**Cass4, Cas scaffolding protein family member 4 in Mus musculus**

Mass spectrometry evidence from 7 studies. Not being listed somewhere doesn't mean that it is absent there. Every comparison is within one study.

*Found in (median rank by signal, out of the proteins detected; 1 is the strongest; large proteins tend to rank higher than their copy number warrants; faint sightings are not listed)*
γδT17 cells | rank 3900 of 6100 (1 study)
lung | rank 4100 of 6600 (1 study)
spleen | rank 4300 of 6600 (1 study)
IMG microglial cells | rank 5100 of 8100 (1 study)

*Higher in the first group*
oocytes isolated from mouse ovaries; postnatal day 5 vs day 2: 3.3× (n=6)
RAW264.7-Dox-Cas9 mouse macrophage cells with Cas9 induced by doxycycline; Psmb7 knockout vs ROSA control knockout, untreated: 2.1× (n=3)
RAW264.7-Dox-Cas9 mouse macrophage cells with Cas9 induced by doxycycline; Psmb7 knockout vs ROSA control knockout, both stimulated with LPS: 1.7× (n=3)

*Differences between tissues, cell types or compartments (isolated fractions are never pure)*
Mus musculus nuclear extract; lung vs liver, ZT10: quantified only in Lung ZT10 (n=3)